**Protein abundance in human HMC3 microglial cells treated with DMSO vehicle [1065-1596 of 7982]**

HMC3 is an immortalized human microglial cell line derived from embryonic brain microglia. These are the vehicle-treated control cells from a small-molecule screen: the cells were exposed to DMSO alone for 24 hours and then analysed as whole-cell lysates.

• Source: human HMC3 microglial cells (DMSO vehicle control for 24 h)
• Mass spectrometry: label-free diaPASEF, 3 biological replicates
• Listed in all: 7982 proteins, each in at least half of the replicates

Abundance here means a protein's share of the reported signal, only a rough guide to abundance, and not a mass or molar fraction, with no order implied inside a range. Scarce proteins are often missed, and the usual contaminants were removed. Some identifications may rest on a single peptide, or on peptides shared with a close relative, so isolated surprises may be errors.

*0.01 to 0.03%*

• AARS1
• AATF
• ABCF1
• ACAA1
• ACAD9
• ACADM
• ACBD3
• ACLY
• ACTR1A
• ACTR3
• ADAM9
• ADNP
• ADRM1
• AFG3L2
• AGPAT1
• AIMP1
• AIP
• AKAP17A
• AKR1B1
• ALDH7A1
• ALDH9A1
• AMFR
• ANP32E
• ANXA11
• ANXA7
• APOO
• APRT
• ARCN1
• ARF4/ARF5
• ARGLU1
• ARL6IP5
• ARL8A/ARL8B
• ARPC4
• ARPC5L
• ATIC
• ATP2B1/ATP2B4
• ATP5PF
• ATP6V1G1
• ATXN2L
• AURKB
• AXL
• BACC1
• BAZ1B
• BCS1L
• BID
• BIRC5
• BMS1
• BNIP3
• BNIP3L
• BOP1
• BPNT2
• BYSL
• CAD
• CAMK2D
• CAND1
• CANT1
• CAPG
• CAV2
• CBR1
• CCDC124
• CCDC137
• CCDC71
• CCN1
• CCT4
• CCT6A/CCT6B
• CD46
• CD81
• CD9
• CD99
• CDCA8
• CDK1
• CDKN2AIP
• CEP131
• CEPT1
• CERS2
• CHAF1A
• CHCHD6
• CHD1
• CHD4/CHD5
• CHMP6
• CHTOP
• CISD1
• CISD2
• CKAP5
• CLIC4
• CLPB
• CLPTM1
• CLPX
• CNBP
• CNN1
• CNST
• CNTNAP1
• COA3
• COA4
• COIL
• COL6A1
• COPA
• COPG1
• COPG2/COPG1
• COPS3
• COPZ1
• CORO1B
• CORO6/CORO1C
• COX17
• COX20
• CPSF6
• CSTB
• CTNNB1
• CTPS1
• CTTN
• CWC15
• DARS1
• DARS2
• DBI
• DCTN2
• DDAH2
• DDRGK1
• DDT
• DDX24
• DLG1
• DNAJA3
• DNAJC5
• DNAJC8
• DNAJC9
• DNTTIP2
• DPM1
• DPYSL2
• DSG2
• DYNC1H1
• DYNLL2
• ECE1
• ECH1
• ECI1
• EDC4
• EHD1/EHD3/EHD2
• EIF2AK2
• EIF3F
• EIF3G
• EIF4A2
• EIF4E
• EIF4G2
• EIF5
• ELOVL5
• EMC2
• EMC3
• EMC7
• ENO2
• EPB41L2
• EPRS1
• ERGIC1
• ERLIN2
• ESF1
• ESYT2
• ETF1
• ETFB
• ETHE1
• EXOSC5
• FAM3C
• FAM50A/FAM50B
• FAM98A
• FAM98B
• FARSB
• FKBP1A
• FTL
• GALNT2
• GATD3
• GDI2
• GFM1
• GLRX5
• GLT8D1
• GMPS
• GNB3/GNB1/GNB2
• GNB4
• GNS
• GOLGA7
• GOLGB1
• GOLIM4
• GOLPH3
• GOSR2
• GPKOW
• GPRC5A
• GRSF1
• GSN
• GTPBP4
• GYG1
• HCCS
• HCFC1
• HGS
• HIBADH
• HNRNPUL1
• HPRT1
• HPSE
• HSDL2
• HSPA2
• HSPA4
• HTATSF1
• IDH3B
• IGF2BP2
• IGF2BP3/IGF2BP1/IGF2BP2
• IGF2R
• IL17B
• ILVBL
• IMP3
• IMPDH2
• IPO9
• ITGA5
• JTB
• JUN
• KARS1
• KGD4
• KPNA4
• KPNA6
• KRR1
• L1CAM
• LAMTOR3
• LAMTOR5
• LARP1
• LARP4
• LARS1
• LDAH
• LIN7A/LIN7C
• LIN7C
• LNPK
• LOXL1
• LOXL2
• LPP
• LSM7
• LSM8
• LUC7L/LUC7L2
• LUC7L3
• LYRM7
• MACROD1
• MAK16
• MARS1
• MAVS
• MDC1
• ME2
• MECP2
• MED30
• MESD
• METAP1
• MFAP1
• MMGT1
• MPRIP
• MRAS
• MRPL16
• MRPL19
• MRPL23
• MRPL38
• MRPL39
• MRPL4
• MRPL43
• MRPL46
• MRPS11
• MRPS22
• MRPS23
• MRPS27
• MRPS28
• MRTO4
• MT-ATP8
• MTA2
• MTDH
• MTHFD1L
• MTX1
• MTX2
• MXRA7
• MYG1
• MYH10
• MYO1B
• NANS
• NAP1L4
• NCBP2
• NCLN
• NCOA5
• NCSTN
• NDUFA12
• NDUFA2
• NDUFA4
• NDUFA5
• NDUFAF3
• NDUFB1
• NDUFB11
• NDUFB4
• NDUFB8
• NDUFV1
• NECTIN2
• NENF
• NEXN
• NHERF1
• NIFK
• NIPSNAP1
• NMT1
• NNMT
• NOL10
• NOL11
• NOL6
• NOP16
• NOTCH2
• NPTN
• NSD3
• NSUN2
• NUP155
• NUP205
• OLA1
• OSBPL8
• OTUB1
• P3H1
• P3H3
• PACSIN3
• PAFAH1B3
• PAM16
• PAWR
• PBRM1
• PC
• PCBD1
• PCMT1
• PDCD11
• PDCD6
• PDCD6IP
• PDLIM5
• PEDS1
• PELP1
• PES1
• PEX14
• PFDN6
• PFKP
• PHPT1
• PIGK
• PIN4
• PLCB4
• PLS3
• PLXNB2
• PML
• PMPCA
• PMPCB
• PNPT1
• POFUT1
• POLDIP2
• POLDIP3
• POR
• PPDPF
• PPFIBP1
• PPHLN1
• PPIL1
• PPM1G
• PPME1
• PPP1R12A
• PPP2CA
• PPT1
• PQBP1
• PRC1
• PRPF31
• PRPF4
• PRPS1
• PSMA1
• PSMB1
• PSMB2
• PSMB4
• PSMC2
• PSMC4
• PSMD13
• PSMD2
• PSMD4
• PSMD5
• PSMD6
• PSME2
• PSME3
• PTGES2
• QARS1
• QKI
• QSOX2
• RAB18
• RAB21
• RAB34
• RAB3B
• RAB5B
• RAB8A
• RAB8B
• RAC3/RAC1
• RAD21
• RAD23B
• RAI14
• RALB
• RANBP2
• RBM10
• RBM17
• RBM28
• RBM4
• RCC2
• RCOR1
• RETREG3
• RFC1
• RFC2
• RFC5
• RHOG
• RHOT2
• RIF1
• RP2
• RPA2
• RPL35
• RPL36A/RPL36AL
• RPL7L1
• RPRD1A/RPRD1B
• RPS19BP1
• RRAS
• RRP1
• RRP15
• RRP9
• RRS1
• RSL24D1
• RSU1
• RTF2
• RTRAF
• RUVBL2
• S100A13
• SACM1L
• SAP18
• SCAF4/SCAF8
• SCAMP1
• SCCPDH
• SCD5
• SCFD1
• SCRIB
• SDF4
• SDHAF2
• SEC16A
• SEC62
• SENP3
• SEPTIN6/SEPTIN8/SEPTIN11
• SEPTIN7
• SERPINE1
• SF3B4
• SFXN3
• SGPL1
• SKIC8
• SLC25A1
• SLC25A22
• SLC35A4
• SLC4A1AP
• SLC7A1
• SLTM
• SMARCA4
• SMARCC1
• SMC3
• SMNDC1
• SMPD4
• SMTN
• SMU1
• SOAT1
• SPCS3
• SPNS1
• SPTLC2
• SQSTM1
• ST13
• STAT3
• STOM
• STRAP
• STUB1
• STX12
• STX16
• STX7
• SUCLG2
• SUMO1
• SYNJ2
• TACC1
• TALDO1
• TARS1
• TAX1BP3
• TBL2
• TCEA1
• TCP1
• TEX2
• TGFB2
• TGOLN2
• THBS1
• TIAL1
• TIMM44
• TIMM8A
• TIMM8B
• TJP1
• TM9SF4
• TMA7
• TMED2
• TMED7
• TMEM123
• TMEM126A
• TMEM201
• TMEM245
• TMEM30A
• TMEM33
• TMOD3
• TMX2
• TOMM34
• TOP2B
• TOX4
• TPT1
• TRAPPC3
• TRMT10C
• TRMT112
• TSPO
• TSR1
• TXNDC17
• U2SURP
• UHRF1
• UQCC2
• UQCRQ
• USP10
• USP5
• USP7
• UTP14A
• UTP18
• VAMP3
• VARS1
• VAT1
• VKORC1
• VPS26A
• VPS35
• WBP11
• WDR12
• WDR3
• XAB2
• XPO1
• XRN2
• YLPM1
• YTHDF2
• ZC3H14
• ZCCHC8
• ZNF207
• ZNF326
• ZNF428
• ZRANB2
• ZW10